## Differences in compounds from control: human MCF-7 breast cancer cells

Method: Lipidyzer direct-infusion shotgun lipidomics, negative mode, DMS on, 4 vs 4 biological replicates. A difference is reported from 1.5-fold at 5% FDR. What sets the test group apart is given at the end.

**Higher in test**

| compound | fold change | same direction in |
| --- | --- | --- |
| PC 18:0_20:3 | 8.8× | 4/4 |
| PE P-16:0_22:5 | 7.4× | 4/4 |
| PE P-18:2_20:4 | 6.4× | 4/4 |
| PC 18:0_20:4 | 6.3× | 4/4 |
| PE P-18:1_20:4 | 6.3× | 4/4 |
| PE P-18:1_22:5 | 5.8× | 4/4 |
| PE P-16:0_20:4 | 5.7× | 4/4 |
| PC 18:0_18:2 | 4.9× | 4/4 |
| PC 16:0_20:3 | 4.7× | 4/4 |
| PE P-18:0_22:5 | 4.7× | 4/4 |
| PC 18:0_20:5 | 4.7× | 4/4 |
| PE P-18:1_20:5 | 4.4× | 4/4 |
| PE P-18:0_20:4 | 4.4× | 4/4 |
| PE O-16:0_22:5 | 4.3× | 4/4 |
| LPC 20:4 | 4.1× | 4/4 |
| LPC 18:0 | 4.1× | 4/4 |
| PE P-16:0_20:5 | 3.9× | 4/4 |
| PE P-18:1_20:3 | 3.9× | 4/4 |
| PE O-16:0_20:4 | 3.7× | 4/4 |
| PE P-18:1_22:6 | 3.6× | 4/4 |
| PC 16:0_20:4 | 3.5× | 4/4 |
| PE P-16:0_22:6 | 3.5× | 4/4 |
| PC 20:0_20:4 | 3.4× | 4/4 |
| PC 18:0_22:5 | 3.4× | 4/4 |
| PE P-16:0_20:3 | 3.1× | 4/4 |
| PE 18:0_20:3 | 3× | 4/4 |
| PC 14:0_20:3 | 3× | 4/4 |
| PC 18:1_20:3 | 2.9× | 4/4 |
| PE P-18:0_20:3 | 2.8× | 4/4 |
| PE P-16:0_22:4 | 2.8× | 4/4 |
| PE P-18:0_20:5 | 2.8× | 4/4 |
| PC 18:2_20:3 | 2.7× | 4/4 |
| PE P-16:0_20:1 | 2.6× | 4/4 |
| PC 18:0_18:3 | 2.5× | 4/4 |
| PC 18:0_20:2 | 2.5× | 4/4 |
| PE P-18:0_22:6 | 2.5× | 4/4 |
| PC 16:0_20:5 | 2.5× | 4/4 |
| PE P-18:1_18:2 | 2.5× | 4/4 |
| PC 18:2_20:2 | 2.4× | 4/4 |
| PC 16:0_22:5 | 2.4× | 4/4 |
| PC 15:0_20:4 | 2.4× | 4/4 |
| PC 15:0_18:2 | 2.4× | 4/4 |
| PC 20:0_20:3 | 2.4× | 4/4 |
| LPE 20:4 | 2.3× | 4/4 |
| PE 18:2_20:3 | 2.2× | 4/4 |
| PC 16:0_18:2 | 2.2× | 4/4 |
| PC 18:0_18:0 | 2.2× | 4/4 |
| PE P-18:1_22:4 | 2.2× | 4/4 |
| PC 14:0_20:4 | 2.1× | 4/4 |
| PE P-18:1_16:0 | 2.1× | 4/4 |
| PE 18:0_20:4 | 2.1× | 4/4 |
| PE 18:0_18:2 | 2× | 4/4 |
| PC 17:0_18:2 | 2× | 4/4 |
| LPC 18:2 | 2× | 4/4 |
| PE 18:0_22:5 | 1.9× | 4/4 |
| PC 15:0_20:3 | 1.9× | 4/4 |
| PC 16:0_18:0 | 1.9× | 4/4 |
| PE O-18:0_20:3 | 1.9× | 4/4 |
| PC 18:1_20:4 | 1.9× | 4/4 |
| PE P-18:0_22:4 | 1.9× | 4/4 |
| LPE 20:3 | 1.8× | 4/4 |
| PE 18:0_20:2 | 1.8× | 4/4 |
| PC 18:0_22:4 | 1.8× | 4/4 |
| PC 17:0_20:4 | 1.8× | 4/4 |
| PE O-18:0_22:5 | 1.8× | 4/4 |
| PE 18:1_20:3 | 1.8× | 4/4 |
| PE 16:0_22:5 | 1.7× | 4/4 |
| PC 18:2_20:0 | 1.7× | 4/4 |
| PC 18:2_20:4 | 1.7× | 4/4 |
| PC 18:2_18:2 | 1.7× | 4/4 |
| PE 16:0_20:3 | 1.7× | 4/4 |
| LPE 18:0 | 1.6× | 4/4 |
| PE 17:0_20:3 | 1.6× | 4/4 |
| PC 18:0_18:1 | 1.6× | 4/4 |
| LPC 16:0 | 1.5× | 4/4 |
| PC 16:0_18:3 | 1.5× | 4/4 |
| PE P-16:0_16:0 | 1.5× | 4/4 |

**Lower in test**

| molecule | fold change | same direction in |
| --- | --- | --- |
| PE 18:1_16:1 | 3.7× | 4/4 |
| PC 14:1_18:1 | 2.7× | 4/4 |
| PE 14:0_16:1 | 2.6× | 4/4 |
| PE 18:1_18:1 | 2.6× | 4/4 |
| PC 18:1_22:6 | 2.5× | 4/4 |
| PE 14:1_16:0 | 2.5× | 4/4 |
| PE 18:1_22:1 | 2.4× | 4/4 |
| PE 16:0_16:1 | 2.4× | 4/4 |
| PC 16:1_18:1 | 2.3× | 4/4 |
| PE 22:0_18:1 | 2.3× | 4/4 |
| PE 14:0_22:4 | 2.2× | 2/2 |
| PC 18:1_18:1 | 2.2× | 4/4 |
| PE 18:1_20:1 | 2.2× | 4/4 |
| PE 14:0_18:1 | 2.1× | 4/4 |
| PE P-18:0_16:1 | 2.1× | 4/4 |
| PE 17:0_16:1 | 2.1× | 4/4 |
| PE 14:0_16:0 | 2.1× | 4/4 |
| PE O-18:0_16:1 | 2.1× | 4/4 |
| PE 18:1_18:3 | 2.1× | 4/4 |
| PC 14:0_20:1 | 2× | 4/4 |
| PE 14:0_22:6 | 2× | 4/4 |
| PE 16:0_16:0 | 1.9× | 4/4 |
| PC 16:1_20:0 | 1.9× | 4/4 |
| PE 18:1_14:1 | 1.9× | 4/4 |
| PE 18:1_22:2 | 1.9× | 4/4 |
| PE 18:0_14:1 | 1.8× | 4/4 |
| PE 16:0_17:0 | 1.8× | 4/4 |
| PC 18:1_20:1 | 1.8× | 4/4 |
| PE 17:0_18:1 | 1.8× | 4/4 |
| LPE 16:1 | 1.8× | 4/4 |
| PC 18:1_22:4 | 1.7× | 4/4 |
| PE 18:2_16:1 | 1.7× | 4/4 |
| PE 16:0_18:3 | 1.7× | 4/4 |
| PC 18:1_22:2 | 1.7× | 4/4 |
| PE 15:0_18:1 | 1.7× | 4/4 |
| PE 18:0_14:0 | 1.7× | 4/4 |
| PE 18:0_16:1 | 1.7× | 4/4 |
| PC 14:0_16:1 | 1.7× | 4/4 |
| PC 14:0_18:1 | 1.6× | 4/4 |
| PE 16:0_20:5 | 1.6× | 4/4 |
| PE O-18:0_20:1 | 1.6× | 3/3 |
| PE 16:0_22:2 | 1.6× | 4/4 |
| PE 18:1_22:4 | 1.6× | 4/4 |
| PE 16:0_18:1 | 1.6× | 4/4 |
| PE O-16:0_16:1 | 1.6× | 4/4 |
| PE P-18:0_18:1 | 1.6× | 4/4 |
| PC 14:0_14:0 | 1.6× | 4/4 |
| PE 16:0_20:1 | 1.6× | 4/4 |
| PC 16:0_20:1 | 1.5× | 4/4 |

The comparison: giredestrant plus palbociclib (7 days) vs DMSO. Giredestrant, a selective estrogen receptor degrader, and palbociclib, a CDK4/6 inhibitor, are being combined in the clinic for ER-positive breast cancer. MCF-7 cells were treated with 1 nM giredestrant plus 200 nM palbociclib, or with DMSO vehicle, for seven days, and their phospholipids were profiled by shotgun lipidomics. Polyunsaturated membrane lipids are the substrates of the peroxidation that drives ferroptosis, which GPX4 normally prevents. In these breast cancer models, the study found this peroxidation to depend on a peroxisomal AGPAT3 pathway rather than the classical ACSL4 route.

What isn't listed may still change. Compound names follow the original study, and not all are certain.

Many polyunsaturated species rise strongly, led by PC 18:0_20:3 at 8.8-fold and by arachidonate and docosapentaenoate plasmalogens such as PE P-16:0_22:5 and PE P-18:1_20:4. Many monounsaturated and saturated species fall, such as PE 18:1_16:1, PE 16:0_16:1 and PE 14:0_16:0, though a few polyunsaturated species such as PC 18:1_22:6 also fall. Both drugs halt proliferation, so slower growth may contribute to the remodelling.